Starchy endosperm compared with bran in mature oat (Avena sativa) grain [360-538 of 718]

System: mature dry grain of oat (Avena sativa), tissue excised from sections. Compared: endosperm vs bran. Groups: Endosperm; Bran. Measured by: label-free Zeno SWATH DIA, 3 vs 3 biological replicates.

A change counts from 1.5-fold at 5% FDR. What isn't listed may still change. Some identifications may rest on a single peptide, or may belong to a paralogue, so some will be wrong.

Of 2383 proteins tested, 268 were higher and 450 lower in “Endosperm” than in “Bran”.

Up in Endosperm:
gene	accession	name	matched_species	factor	replicates_agreeing
RUBB	P08927	RuBisCO large subunit-binding protein subunit beta, chloroplastic	Pisum sativum	1.8x	3/3
AVESA.00001b.r3.5Cg0000340	AVESA.00001b.r3.5Cg0000340.1	uncharacterized		1.8x	3/3
AVESA.00001b.r3.2Ag0002618	AVESA.00001b.r3.2Ag0002618.3	uncharacterized		1.8x	3/3
COBL7	Q8GZ17	COBRA-like protein 7	Arabidopsis thaliana	1.8x	3/3
HSP70	Q02028	Stromal 70 kDa heat shock-related protein, chloroplastic	Pisum sativum	1.8x	3/3
Os08g0109300	Q6ZC69	Probable adenylate kinase 2, chloroplastic	Oryza sativa	1.8x	3/3
At2g26230	O04420	Uricase	Arabidopsis thaliana	1.8x	3/3
CAPP1	P29193	Phosphoenolpyruvate carboxylase, housekeeping isozyme	Saccharum hybrid	1.8x	3/3
DRT102	Q05212	DNA damage-repair/toleration protein DRT102	Arabidopsis thaliana	1.8x	3/3
AVESA.00001b.r3.7Ag0001806	AVESA.00001b.r3.7Ag0001806.1	uncharacterized		1.8x	3/3
AVESA.00001b.r3.5Ag0002346	AVESA.00001b.r3.5Ag0002346.1	uncharacterized		1.8x	3/3
OsI_031067	A2Z3C4	Probable 6-phosphogluconolactonase 4, chloroplastic	Oryza sativa	1.8x	3/3
At5g27430	Q53YF3	Signal peptidase complex subunit 3B	Arabidopsis thaliana	1.8x	3/3
SGPP	Q9ZVJ5	Haloacid dehalogenase-like hydrolase domain-containing protein Sgpp	Arabidopsis thaliana	1.8x	3/3
SGT1	Q0JL44	Protein SGT1 homolog	Oryza sativa	1.8x	3/3
DAPF	Q2QNF7	Diaminopimelate epimerase, chloroplastic	Oryza sativa	1.8x	3/3
ufd1	Q55BK0	Ubiquitin fusion degradation protein 1 homolog	Dictyostelium discoideum	1.8x	3/3
Os01g0794400	Q0JIL1	Probable nucleoredoxin 2	Oryza sativa	1.8x	3/3
CUL1	Q5ZC88	Cullin-1	Oryza sativa	1.8x	3/3
KPYC	Q42954	Pyruvate kinase, cytosolic isozyme	Nicotiana tabacum	1.8x	3/3
HMGS	P54873	Hydroxymethylglutaryl-CoA synthase	Arabidopsis thaliana	1.8x	3/3
CSN4	Q8L5U0	COP9 signalosome complex subunit 4	Arabidopsis thaliana	1.8x	3/3
CRT1	O04151	Calreticulin-1	Arabidopsis thaliana	1.8x	3/3
RUBA	P08926	RuBisCO large subunit-binding protein subunit alpha, chloroplastic	Pisum sativum	1.8x	3/3
PRXIIC	Q9FR35	Peroxiredoxin-2C	Oryza sativa	1.7x	3/3
AMSH2	Q6NKP9	AMSH-like ubiquitin thioesterase 2	Arabidopsis thaliana	1.7x	3/3
SYT5	Q8L706	Synaptotagmin-5	Arabidopsis thaliana	1.7x	3/3
CLPB2	Q75GT3	Chaperone protein ClpB2, chloroplastic	Oryza sativa	1.7x	3/3
CPX	Q42840	Oxygen-dependent coproporphyrinogen-III oxidase, chloroplastic	Hordeum vulgare	1.7x	3/3
GRP1	P49310	Glycine-rich RNA-binding protein GRP1A	Sinapis alba	1.7x	3/3
LACS9	Q9CAP8	Long chain acyl-CoA synthetase 9, chloroplastic	Arabidopsis thaliana	1.7x	3/3
DHAR1	Q65XA0	Probable glutathione S-transferase DHAR1, cytosolic	Oryza sativa	1.7x	3/3
GAPC2	Q7FAH2	Glyceraldehyde-3-phosphate dehydrogenase 2, cytosolic	Oryza sativa	1.7x	3/3
LPD1	A8MS68	Dihydrolipoyl dehydrogenase 1, chloroplastic	Arabidopsis thaliana	1.7x	3/3
Os02g0149800	Q67UX7	Probable protein phosphatase 2C 10	Oryza sativa	1.7x	3/3
AVESA.00001b.r3.2Cg0002002	AVESA.00001b.r3.2Cg0002002.3	uncharacterized		1.7x	3/3
WAXY	P09842	Granule-bound starch synthase 1, chloroplastic/amyloplastic	Hordeum vulgare	1.7x	3/3
APT1	Q43199	Adenine phosphoribosyltransferase 1	Triticum aestivum	1.7x	3/3
ERD15	I1JIC4	Protein EARLY RESPONSIVE TO DEHYDRATION 15	Glycine max	1.7x	3/3
ACT1	A2XLF2	Actin-1	Oryza sativa	1.7x	3/3
AVESA.00001b.r3.6Ag0001020	AVESA.00001b.r3.6Ag0001020.1	uncharacterized		1.7x	3/3
ANN5	Q9C9X3	Annexin D5	Arabidopsis thaliana	1.7x	3/3
Scyl2	Q8CFE4	SCY1-like protein 2	Mus musculus	1.7x	3/3
BAS1	Q6ER94	2-Cys peroxiredoxin BAS1, chloroplastic	Oryza sativa	1.7x	3/3
NTF2	Q9XJ54	Nuclear transport factor 2	Oryza sativa	1.7x	3/3
LIGB	Q949R4	Extradiol ring-cleavage dioxygenase	Arabidopsis thaliana	1.7x	3/3
AVESA.00001b.r3.5Cg0000099	AVESA.00001b.r3.5Cg0000099.1	uncharacterized		1.7x	3/3
PAR	A0A0B6VQ48	Phenylacetaldehyde reductase	Rosa hybrid	1.7x	3/3
ERG3	Q25AG5	Elicitor-responsive protein 3	Oryza sativa	1.7x	3/3
RhGT1	Q4R1I9	Anthocyanidin 5,3-O-glucosyltransferase	Rosa hybrid	1.7x	3/3
RAN2	A2Y7R5	GTP-binding nuclear protein Ran-2	Oryza sativa	1.7x	3/3
GLTP1	O22797	Glycolipid transfer protein 1	Arabidopsis thaliana	1.7x	3/3
DIT2	Q8L7Z9	Dicarboxylate transporter 2, chloroplastic	Spinacia oleracea	1.7x	3/3
IF4E2	Q03389	Eukaryotic translation initiation factor isoform 4E-2	Triticum aestivum	1.7x	3/3
TKTC	Q7SIC9	Transketolase, chloroplastic	Zea mays	1.7x	3/3
ENO1	Q9C9C4	Enolase 1, chloroplastic	Arabidopsis thaliana	1.7x	3/3
LOS1	Q9ASR1	Elongation factor 2	Arabidopsis thaliana	1.7x	3/3
Sb01g020160	C5WZH0	Inosine triphosphate pyrophosphatase	Sorghum bicolor	1.6x	3/3
GRP-2	P27484	Glycine-rich protein 2	Nicotiana sylvestris	1.6x	3/3
ANN1	Q9SYT0	Annexin D1	Arabidopsis thaliana	1.6x	3/3
HMT-3	Q9FUM8	Homocysteine S-methyltransferase 3	Zea mays	1.6x	3/3
TCTP	Q9M5G3	Translationally-controlled tumor protein homolog	Hordeum vulgare	1.6x	3/3
UCH3	Q8GWE1	Ubiquitin carboxyl-terminal hydrolase 3	Arabidopsis thaliana	1.6x	3/3
GF14E	Q6EUP4	14-3-3-like protein GF14-E	Oryza sativa	1.6x	3/3
MKK2	Q9S7U9	Mitogen-activated protein kinase kinase 2	Arabidopsis thaliana	1.6x	3/3
TOC75	Q84Q83	Protein TOC75, chloroplastic	Oryza sativa	1.6x	3/3
GILT	Q9SV73	Gamma-interferon-responsive lysosomal thiol protein	Arabidopsis thaliana	1.6x	3/3
FKBP12	O04287	Peptidyl-prolyl cis-trans isomerase FKBP12	Vicia faba	1.6x	3/3
TCTP	Q8LRM8	Translationally-controlled tumor protein homolog	Triticum aestivum	1.6x	3/3
ASP5	P46248	Aspartate aminotransferase, chloroplastic	Arabidopsis thaliana	1.6x	3/3
CPS1	A0A1D6LAG9	Cysteine--tRNA ligase CPS1, chloroplastic/mitochondrial	Zea mays	1.6x	3/3
WSSI-2	Q43654	Starch synthase 1, chloroplastic/amyloplastic	Triticum aestivum	1.6x	3/3
HIRL1	Q6L4S3	Hypersensitive-induced response protein-like protein 1	Oryza sativa	1.6x	3/3
ZEU1	Q0WW55	Thymidylate kinase	Arabidopsis thaliana	1.6x	3/3
ARGF	Q43814	Ornithine carbamoyltransferase, chloroplastic	Pisum sativum	1.6x	3/3
Os05g0169000	Q0DKF1	Thioredoxin H4-2	Oryza sativa	1.6x	3/3
CALM	O82018	Calmodulin	Mougeotia scalaris	1.6x	3/3
OsI_35105	B8BJ39	Pyruvate kinase 1, cytosolic	Oryza sativa	1.6x	3/3
IAAC2	P16851	Alpha-amylase/trypsin inhibitor CM2	Triticum aestivum	1.6x	3/3
Os03g0406200	Q40682	Elongation factor 1-delta 2	Oryza sativa	1.6x	3/3
Prep	Q9QUR6	Prolyl endopeptidase	Mus musculus	1.6x	3/3
TPIS	P12863	Triosephosphate isomerase, cytosolic	Zea mays	1.6x	3/3
PUB1	Q9LF41	Probable ubiquitin conjugation factor E4	Arabidopsis thaliana	1.6x	3/3
PGKY	P12783	Phosphoglycerate kinase, cytosolic	Triticum aestivum	1.6x	3/3
YCHF1	Q6Z1J6	Obg-like ATPase 1	Oryza sativa	1.6x	3/3
G6PD2	Q9FY99	Glucose-6-phosphate 1-dehydrogenase 2, chloroplastic	Arabidopsis thaliana	1.6x	3/3
asd	Q55512	Aspartate-semialdehyde dehydrogenase	Synechocystis sp.	1.6x	3/3
AVESA.00001b.r3.4Dg0001909	AVESA.00001b.r3.4Dg0001909.1	uncharacterized		1.6x	3/3
IPP	O48556	Soluble inorganic pyrophosphatase	Zea mays	1.6x	3/3
At4g10320	F4JLM5	Isoleucine--tRNA ligase, cytoplasmic	Arabidopsis thaliana	1.6x	3/3

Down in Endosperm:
gene_name	accession	protein	organism	factor	replicates_agreeing
PDLP2	Q6NM73	Plasmodesmata-located protein 2	Arabidopsis thaliana	3.6x	3/3
TIM9	Q9XGX7	Mitochondrial import inner membrane translocase subunit Tim9	Oryza sativa	3.6x	3/3
GRC2	P48642	Glutathione reductase, cytosolic	Oryza sativa	3.6x	3/3
At1g54220	Q5M729	Dihydrolipoyllysine-residue acetyltransferase component 3 of pyruvate dehydrogenase complex, mitochondrial	Arabidopsis thaliana	3.5x	3/3
Os12g0632700	Q42972	Malate dehydrogenase, glyoxysomal	Oryza sativa	3.5x	3/3
PED1	Q56WD9	3-ketoacyl-CoA thiolase 2, peroxisomal	Arabidopsis thaliana	3.5x	3/3
ARA1	O23461	L-arabinokinase	Arabidopsis thaliana	3.5x	3/3
ptar1-b	A1L3L1	Protein prenyltransferase alpha subunit repeat-containing protein 1-B	Xenopus laevis	3.5x	3/3
Rtn4ip1	Q924D0	NAD(P)H oxidoreductase RTN4IP1, mitochondrial	Mus musculus	3.5x	2/2
ENO1	P26301	Enolase 1	Zea mays	3.5x	3/3
GAL1	Q9SEE5	Galactokinase	Arabidopsis thaliana	3.5x	3/3
CYTB5-D	Q9ZWT2	Cytochrome B5 isoform D	Arabidopsis thaliana	3.4x	3/3
SCPL18	Q9C7Z9	Serine carboxypeptidase-like 18	Arabidopsis thaliana	3.4x	3/3
FAX3	Q9ZVH7	Protein FATTY ACID EXPORT 3, chloroplastic	Arabidopsis thaliana	3.4x	3/3
BALDH	C7A2A0	Benzaldehyde dehydrogenase, mitochondrial	Antirrhinum majus	3.4x	3/3
ydiU	Q5NYD9	Protein nucleotidyltransferase YdiU	Aromatoleum aromaticum	3.4x	3/3
GSTU1	Q10CE7	Probable glutathione S-transferase GSTU1	Oryza sativa	3.4x	3/3
At4g34480	Q9M069	Glucan endo-1,3-beta-glucosidase 7	Arabidopsis thaliana	3.4x	2/2
CBP2	P08819	Serine carboxypeptidase 2	Triticum aestivum	3.4x	3/3
RABA5D	Q9SIP0	Ras-related protein RABA5d	Arabidopsis thaliana	3.3x	2/2
PAP17/PAP4	Q9SCX8	Purple acid phosphatase 17	Arabidopsis thaliana	3.3x	3/3
PR1	Q05736	Pathogenesis-related protein 1	Asparagus officinalis	3.3x	3/3
At3g49020	Q9SMT9	FBD-associated F-box protein At3g49020	Arabidopsis thaliana	3.3x	3/3
spast	Q6NW58	Spastin	Danio rerio	3.3x	2/2
LACS6	Q8LPS1	Long chain acyl-CoA synthetase 6, peroxisomal	Arabidopsis thaliana	3.2x	2/2
At3g03070	Q9M9M6	NADH dehydrogenase [ubiquinone] iron-sulfur protein 6, mitochondrial	Arabidopsis thaliana	3.2x	3/3
GLPK	Q9M8L4	Glycerol kinase	Arabidopsis thaliana	3.2x	2/2
SDH5	Q0JDA2	Succinate dehydrogenase subunit 5, mitochondrial	Oryza sativa	3.2x	3/3
UGT72B1	Q9M156	UDP-glycosyltransferase 72B1	Arabidopsis thaliana	3.2x	3/3
LTP3	Q84N29	Probable non-specific lipid-transfer protein 3	Triticum aestivum	3.2x	2/2
Samm50	Q8BGH2	Sorting and assembly machinery component 50 homolog	Mus musculus	3.1x	3/3
B19.4	Q05191	Late embryogenesis abundant protein B19.4	Hordeum vulgare	3.1x	3/3
ERD7	O48832	Protein EARLY-RESPONSIVE TO DEHYDRATION 7, chloroplastic	Arabidopsis thaliana	3.1x	2/2
RER3	Q9C9Z2	Protein RETICULATA-RELATED 3, chloroplastic	Arabidopsis thaliana	3.1x	2/2
fmdA	Q50228	Formamidase	Methylophilus methylotrophus	3.1x	3/3
ECI2	O23299	Enoyl-CoA delta isomerase 2, peroxisomal	Arabidopsis thaliana	3.1x	3/3
TIL	Q9FGT8	Temperature-induced lipocalin-1	Arabidopsis thaliana	3.1x	3/3
At3g13930	Q8RWN9	Dihydrolipoyllysine-residue acetyltransferase component 2 of pyruvate dehydrogenase complex, mitochondrial	Arabidopsis thaliana	3x	3/3
BCE2	Q9M7Z1	Lipoamide acyltransferase component of branched-chain alpha-keto acid dehydrogenase complex, mitochondrial	Arabidopsis thaliana	3x	3/3
emc4	Q6GR43	ER membrane protein complex subunit 4	Xenopus laevis	3x	2/2
BGLU26	A3BMZ5	Beta-glucosidase 26	Oryza sativa	3x	3/3
NIFS1	O49543	Cysteine desulfurase, mitochondrial	Arabidopsis thaliana	2.9x	3/3
ephA	I6YGS0	Epoxide hydrolase A	Mycobacterium tuberculosis	2.9x	3/3
FTSH8	Q0DHL4	ATP-dependent zinc metalloprotease FTSH 8, mitochondrial	Oryza sativa	2.9x	2/2
CYP19-4	Q8LDP4	Peptidyl-prolyl cis-trans isomerase CYP19-4	Arabidopsis thaliana	2.9x	3/3
UGD4	Q2QS14	UDP-glucose 6-dehydrogenase 4	Oryza sativa	2.9x	3/3
At3g52300	Q9FT52	ATP synthase subunit d, mitochondrial	Arabidopsis thaliana	2.9x	3/3
IDI2	Q9AYT7	Methylthioribose-1-phosphate isomerase	Hordeum vulgare	2.8x	3/3
BXL6	Q9LXA8	Probable beta-D-xylosidase 6	Arabidopsis thaliana	2.8x	3/3
F16P2	Q9SDL8	Fructose-1,6-bisphosphatase, cytosolic	Oryza coarctata	2.8x	3/3
DDB_G0282109	Q54SZ8	Putative phosphatidylglycerol/phosphatidylinositol transfer protein 2	Dictyostelium discoideum	2.8x	3/3
ACX4	Q96329	Acyl-coenzyme A oxidase 4, peroxisomal	Arabidopsis thaliana	2.8x	3/3
MORF8	Q9LKA5	Multiple organellar RNA editing factor 8, chloroplastic/mitochondrial	Arabidopsis thaliana	2.8x	3/3
hbdA	Q45223	3-hydroxybutyryl-CoA dehydrogenase	Bradyrhizobium diazoefficiens	2.8x	3/3
RA5	Q01881	Seed allergenic protein RA5	Oryza sativa	2.8x	3/3
Os01g0624000	Q0JL46	Neutral ceramidase	Oryza sativa	2.8x	3/3
CYC	P00068	Cytochrome c	Arabidopsis thaliana	2.7x	3/3
MYB93	Q9S9Z2	Transcription factor MYB93	Arabidopsis thaliana	2.7x	3/3
MTX1	O64471	Mitochondrial outer membrane import complex protein METAXIN	Arabidopsis thaliana	2.7x	2/2
SYP22	P93654	Syntaxin-22	Arabidopsis thaliana	2.7x	2/2
FRO1	Q9FJW4	NADH dehydrogenase [ubiquinone] iron-sulfur protein 4, mitochondrial	Arabidopsis thaliana	2.7x	2/2
PLAT1	O65660	PLAT domain-containing protein 1	Arabidopsis thaliana	2.7x	3/3
TMN3	Q9ZPS7	Transmembrane 9 superfamily member 3	Arabidopsis thaliana	2.7x	2/2
PEPC	P29195	Phosphoenolpyruvate carboxylase 1	Sorghum bicolor	2.7x	3/3
HMGIY2	Q9FYS5	HMG-Y-related protein A	Zea mays	2.7x	3/3
Acy1	Q99JW2	Aminoacylase-1	Mus musculus	2.7x	3/3
HMGL	P40620	HMG1/2-like protein	Vicia faba	2.7x	3/3
EDA2	Q1PF50	Probable serine protease EDA2	Arabidopsis thaliana	2.7x	2/2
SODA.4	P09233	Superoxide dismutase [Mn] 3.1, mitochondrial	Zea mays	2.6x	3/3
HSP70-8	Q9SKY8	Heat shock 70 kDa protein 8	Arabidopsis thaliana	2.6x	3/3
Msed_1424	A4YGN0	Succinate-semialdehyde dehydrogenase (acetylating)	Metallosphaera sedula	2.6x	3/3
CBR2	P83291	NADH-cytochrome b5 reductase-like protein	Arabidopsis thaliana	2.6x	3/3
Os06g0109600	Q5VRN0	UMP-CMP kinase 1	Oryza sativa	2.6x	3/3
HPPR	Q65CJ7	Hydroxyphenylpyruvate reductase	Plectranthus scutellarioides	2.6x	3/3
At5g11770	Q42577	NADH dehydrogenase [ubiquinone] iron-sulfur protein 7, mitochondrial	Arabidopsis thaliana	2.6x	3/3
VPS2.1	Q9SKI2	Vacuolar protein sorting-associated protein 2 homolog 1	Arabidopsis thaliana	2.6x	2/2
ACHE	B4FZ87	GDSL esterase/lipase ACHE	Zea mays	2.5x	3/3
vps13A	Q54LB8	Intermembrane lipid transfer protein vps13A	Dictyostelium discoideum	2.5x	3/3
ACX1	O65202	Peroxisomal acyl-coenzyme A oxidase 1	Arabidopsis thaliana	2.5x	3/3
UAM3	Q6Z4G3	UDP-arabinopyranose mutase 3	Oryza sativa	2.5x	3/3
MI25	Q00058	ATP synthase protein MI25	Oryza sativa	2.5x	3/3
TPRL3	H9BFQ2	Tropinone reductase-like 3	Erythroxylum coca	2.5x	3/3
UGT29	A0A0A6ZFY4	UDP-glucosyltransferase 29	Panax ginseng	2.5x	2/2
ACLA-2	Q2QZ86	ATP-citrate synthase alpha chain protein 2	Oryza sativa	2.5x	2/2
AVESA.00001b.r3.7Cg0001100	AVESA.00001b.r3.7Cg0001100.1	uncharacterized		2.5x	3/3
QCR7	P48502	Cytochrome b-c1 complex subunit 7	Solanum tuberosum	2.5x	3/3
HDT2	Q9M4U5	Histone deacetylase HDT2	Zea mays	2.4x	3/3
Hspbp1	Q99P31	Hsp70-binding protein 1	Mus musculus	2.4x	3/3
ACLA-3	Q2QNG7	ATP-citrate synthase alpha chain protein 3	Oryza sativa	2.4x	3/3